== NP_001254623 – ceruloplasmin precursor, Sus scrofa ==

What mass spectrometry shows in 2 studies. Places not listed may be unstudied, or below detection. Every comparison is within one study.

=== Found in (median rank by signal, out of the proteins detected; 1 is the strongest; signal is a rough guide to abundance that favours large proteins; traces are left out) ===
adenohypophysis: rank 210 of 2600 (1 study)
liver: rank 520 of 1500 (1 study)

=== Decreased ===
GHR knockout vs wild type [adenohypophysis of 6-month-old pigs]: 1.9x (n=4)